fadB Fatty acid oxidation complex subunit alpha in Escherichia coli

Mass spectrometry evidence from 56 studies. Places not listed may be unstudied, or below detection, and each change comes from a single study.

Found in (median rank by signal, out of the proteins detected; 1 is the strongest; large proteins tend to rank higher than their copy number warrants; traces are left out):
  cultured cells (Escherichia coli with Piromyces finnis); rank 380 of 1600 (1 study)
  biofilm; rank 450 of 2100 (2 studies, 260 to 640)
  adhered cells; rank 400 of 1000 (1 study)
  cultured cells; rank 720 of 1900 (44 studies, middle half 440 to 1100)
  cultured cells (Escherichia coli with Escherichia virus T7); rank 1200 of 2700 (1 study)
  biofilm (Proteus mirabilis with Escherichia coli); rank 2800 of 5300 (1 study)
  biofilm (Proteus mirabilis with Escherichia coli with Enterococcus faecalis); rank 3300 of 5700 (1 study)

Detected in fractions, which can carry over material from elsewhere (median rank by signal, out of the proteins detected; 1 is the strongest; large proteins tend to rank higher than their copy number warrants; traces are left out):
  cultured cells, soluble high molecular weight fraction; rank 260 of 1800 (1 study)

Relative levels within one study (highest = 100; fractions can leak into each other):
  fractions of cultured cells: membrane vesicles 100, membrane vesicles, gradient fraction 11 94, membrane vesicles, gradient fraction 8 94, membrane vesicles, gradient fraction 10 86, down to membrane vesicles, gradient fraction 5 49

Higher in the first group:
  ssrA deletion vs wild type, mid-log in LB [Escherichia coli BW25113 cultures]: 2.2x (n=3)
  ssrA deletion vs wild type, both with pMW118 vector [Escherichia coli BW25113 cultures carrying the pMW118 vector]: 2.2x (n=3)
  aerobic vs anaerobic growth, wild type [Escherichia coli K-12 MG1655 cells grown in MOPS glucose minimal medium]: 1.6x (n=3)
  carbon starvation (4 h in M9 salts without carbon) vs exponential growth in LB [Escherichia coli K-12 cultures grown in LB]: 12x (n=2)
  rpoB H526Y mutant vs wild type [Escherichia coli MG1655 cultures grown to mid-log phase]: 1.9x (n=3)
  relA spoT double mutant vs wild type [Escherichia coli MG1655 cultures grown to mid-log phase]: 3.3x (n=3)
  5x rnpA49 amplification vs rnpA49 parent, both at 30 C [Escherichia coli K-12 MG1655 cultures]: 2.1x (n=2)
  5x rnpA49 amplification vs rnpA49 parent, both at 40 C [Escherichia coli K-12 MG1655 cultures]: 1.9x (n=2)
  K4M-derived strains (cnFDH) vs K4e parent (psFDH), during mevalonate production [formatotrophic engineered Escherichia coli strains carrying a mevalonate pathway plasmid, grown on formate and glucose]: 3.3x (n=4)
  K4M* strain vs K4e parental strain, during mevalonate production [engineered formatotrophic Escherichia coli K4 strains carrying the mevalonate pathway plasmid]: 2.1x (n=4)
  evolved K4Me1 vs K4e parental strain, during mevalonate production [engineered formatotrophic Escherichia coli K4 strains carrying the mevalonate pathway plasmid]: 4x (n=4)
  evolved K4Me2 vs K4e parental strain, during mevalonate production [engineered formatotrophic Escherichia coli K4 strains carrying the mevalonate pathway plasmid]: 3.7x (n=4)
  K4M* strain vs K4e parental strain [engineered formatotrophic Escherichia coli K4 strains]: 6.7x (n=3); this study has 2 more such comparisons
  tolC ybjP double deletion vs wild type, exponential phase [Escherichia coli BW25113 cells grown in Mueller Hinton broth, exponential phase]: 1.9x (n=3)
  tolC ybjP double deletion vs wild type, stationary phase [Escherichia coli BW25113 cells grown in Mueller Hinton broth, stationary phase]: 2.1x (n=3)

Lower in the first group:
  pta mutant vs wild type [Escherichia coli cells]: quantified only in wild type (n=3)
  90 min outgrowth vs stationary phase (0 min) [Escherichia coli K-12 cells growing in LB]: 6.9x (n=2)
  miaA deletion vs wild type [extraintestinal pathogenic Escherichia coli strain UTI89 grown in LB to mid-log phase]: quantified only in wild type (n=3)
  early stationary phase vs exponential phase [Escherichia coli K-12 DH5α cells grown in M9LB medium]: 1.6x (n=3)
  sdsR deletion vs wild type [Escherichia coli K-12 MG1655 cells grown in Gutnick minimal medium and nitrogen-starved for 24 h]: 1.9x (n=3)
  nitroxoline-resistant mutant M1 vs wild type [Escherichia coli ATCC 25922 grown to early stationary phase in Mueller-Hinton broth]: 2.7x (n=4)
  nitroxoline-resistant mutant M7 vs wild type [Escherichia coli ATCC 25922 grown to early stationary phase in Mueller-Hinton broth]: 2.3x (n=4)
  lon E240K suppressor vs rnpA49 parent, both at 30 C [Escherichia coli K-12 MG1655 cultures]: 2.2x (n=2)
  lon E240K suppressor vs rnpA49 parent, both at 40 C [Escherichia coli K-12 MG1655 cultures]: 2.3x (n=2)

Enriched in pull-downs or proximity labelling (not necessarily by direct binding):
  PL10 probe enrichment vs DMSO [probe-labelled proteins enriched from live Escherichia coli K12 ΔpdxJ cells]: 2.1x (n=3)
  phosphohistidine analog probe pull-down vs methyl control probe pull-down [photoaffinity probe streptavidin pull-downs from Escherichia coli K-12 lysate]: quantified only in pHis analog probe (n=3)
  Resc4 pull-down vs column without bait [soluble lysate of Escherichia coli on Ni-NTA columns]: 6.2x (n=2)